## EFR3 – Protein EFR3, Saccharomyces cerevisiae

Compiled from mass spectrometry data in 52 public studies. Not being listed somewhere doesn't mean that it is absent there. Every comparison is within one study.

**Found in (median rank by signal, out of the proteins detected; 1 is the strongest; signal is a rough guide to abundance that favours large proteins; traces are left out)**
- cultured cells	rank 1700 of 3800 (41 studies, middle half 1400 to 2000)

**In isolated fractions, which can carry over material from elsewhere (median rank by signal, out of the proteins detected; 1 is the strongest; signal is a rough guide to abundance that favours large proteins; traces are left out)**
- cultured cells, crude membranes	rank 600 of 3500 (1 study)
- cultured cells, carbonate-washed membranes	rank 560 of 2900 (1 study)
- cultured cells, ER membranes, Rtn1 immunoisolation	rank 470 of 1600 (1 study)
- cultured cells, mitochondria	rank 750 of 2900 (2 studies, 680 to 820)
- cultured cells, chromatin	rank 1000 of 4600 (1 study)

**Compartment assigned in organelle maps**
- plasma membrane	yeast cells
- endoplasmic reticulum	yeast cells

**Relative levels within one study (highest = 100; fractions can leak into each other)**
- fractions of cultured cells: ER membranes, Rtn1 immunoisolation 100, carbonate-washed membranes 58, crude membranes 52, whole 30
- fractions of cultured cells: 1,000 g pellet 100, 6,000 g pellet 100, 3,000 g pellet 99, 12,000 g pellet 70, down to cytosol 1

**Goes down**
- desiccated and rehydrated soluble fraction vs total lysate, in clarified lysate of Saccharomyces cerevisiae BY4742 cells from log-phase culture: 2.4× (n=3)

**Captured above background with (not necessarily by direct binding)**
- Dhh1-TAP pull-down vs total extract, in TAP-tag purifications from Saccharomyces cerevisiae cells vs total protein extract of Saccharomyces cerevisiae cells: 31× (n=3)
- Pat1-TAP pull-down vs total extract, in TAP-tag purifications from Saccharomyces cerevisiae cells vs total protein extract of Saccharomyces cerevisiae cells: 7.4× (n=3)
- Mcm4-GFP pull-down vs untagged control, both untreated, in GFP-trap pull-downs from Saccharomyces cerevisiae W303 cells: 4.7× (n=4)
- Mcm4-GFP pull-down vs untagged control, both with MMS, in GFP-trap pull-downs from Saccharomyces cerevisiae W303 cells: 4.1× (n=3)
- intermembrane space APEX vs no APEX, wild type, in streptavidin pull-downs of biotinylated proteins from isolated mitochondria of Saccharomyces cerevisiae: quantified only in WT IMS-APEX (n=4)

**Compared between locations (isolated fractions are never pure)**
- Elo3-isolated ER membranes vs whole cell lysate, in Saccharomyces cerevisiae cells expressing Elo3 bait grown in SCD complete medium: 2.2× higher (n=3)
- Rtn1-isolated ER membranes vs whole cell lysate, in Saccharomyces cerevisiae cells expressing Rtn1 bait grown in SCD complete medium: 2.3× higher (n=3)

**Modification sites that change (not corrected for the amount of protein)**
- S564 phosphorylation (Q03653): 8 days of starvation vs exponential growth, both untreated, in Saccharomyces cerevisiae cells grown in SD medium: 13× lower (n=3)
- S564 phosphorylation (Q03653): starvation vs exponential growth, in Saccharomyces cerevisiae BY4741 cells: 1.9× higher (n=2)
- S570 phosphorylation (Q03653): rapamycin for 1 h vs untreated, in npr1 deletion cells, in Saccharomyces cerevisiae cells grown in synthetic dextrose complete medium: 1.7× higher (n=3)
- S570 phosphorylation (Q03653): nitrogen starvation vs exponential growth, wild type, in Saccharomyces cerevisiae wild-type cells grown in synthetic dextrose complete medium: 5× higher (n=6)
- S570 phosphorylation (Q03653): starvation vs exponential growth, in Saccharomyces cerevisiae BY4741 cells: 6.2× lower (n=2)
- S590 phosphorylation (Q03653): nitrogen starvation vs exponential growth, wild type, in Saccharomyces cerevisiae wild-type cells grown in synthetic dextrose complete medium: 2.2× higher (n=6)
- S632 phosphorylation (Q03653): starvation vs exponential growth, in Saccharomyces cerevisiae BY4741 cells: 3.1× lower (n=2)
- S700 phosphorylation (Q03653): rapamycin for 1 h vs untreated, in npr1 deletion cells, in Saccharomyces cerevisiae cells grown in synthetic dextrose complete medium: 1.5× higher (n=3)
- S700 phosphorylation (Q03653): nitrogen starvation vs exponential growth, wild type, in Saccharomyces cerevisiae wild-type cells grown in synthetic dextrose complete medium: 3.2× higher (n=6)
- S725 phosphorylation (Q03653): rim15 deletion vs wild type, both treated with rapamycin for 1 h, in Saccharomyces cerevisiae cells grown in synthetic dextrose complete medium: 2.6× higher (n=3)
- S725 phosphorylation (Q03653): nitrogen starvation vs exponential growth, wild type, in Saccharomyces cerevisiae wild-type cells grown in synthetic dextrose complete medium: 13× higher (n=6)
- S727 phosphorylation (Q03653): rim15 deletion vs wild type, both treated with rapamycin for 1 h, in Saccharomyces cerevisiae cells grown in synthetic dextrose complete medium: 3× higher (n=3)
- S727 phosphorylation (Q03653): nitrogen starvation vs exponential growth, wild type, in Saccharomyces cerevisiae wild-type cells grown in synthetic dextrose complete medium: 12× higher (n=6)
- S734 phosphorylation (Q03653): nitrogen starvation vs exponential growth, wild type, in Saccharomyces cerevisiae wild-type cells grown in synthetic dextrose complete medium: 2.5× higher (n=6)
- S735 phosphorylation (Q03653): 8 days of starvation vs exponential growth, both untreated, in Saccharomyces cerevisiae cells grown in SD medium: 2.9× lower (n=3)
- S735 phosphorylation (Q03653): nitrogen starvation vs exponential growth, wild type, in Saccharomyces cerevisiae wild-type cells grown in synthetic dextrose complete medium: 3.1× higher (n=6)
- S740 phosphorylation (Q03653): nitrogen starvation vs exponential growth, wild type, in Saccharomyces cerevisiae wild-type cells grown in synthetic dextrose complete medium: 2.6× higher (n=6)
- S771 phosphorylation (Q03653): 8 days of starvation vs exponential growth, both untreated, in Saccharomyces cerevisiae cells grown in SD medium: 6.4× lower (n=3)
- S771 phosphorylation (Q03653): starvation vs exponential growth, in Saccharomyces cerevisiae BY4741 cells: 3.9× lower (n=2)
- S774 phosphorylation (Q03653): 8 days of starvation vs exponential growth, both untreated, in Saccharomyces cerevisiae cells grown in SD medium: 13× lower (n=3)
- S774 phosphorylation (Q03653): starvation vs exponential growth, in Saccharomyces cerevisiae BY4741 cells: 8.5× lower (n=2)
- T698 phosphorylation (Q03653): nitrogen starvation vs exponential growth, wild type, in Saccharomyces cerevisiae wild-type cells grown in synthetic dextrose complete medium: 1.8× lower (n=6)
- T754 phosphorylation (Q03653): 8 days of starvation vs exponential growth, both untreated, in Saccharomyces cerevisiae cells grown in SD medium: 30× higher (n=3)
- T754 phosphorylation (Q03653): starvation vs exponential growth, in Saccharomyces cerevisiae BY4741 cells: 5.1× higher (n=2)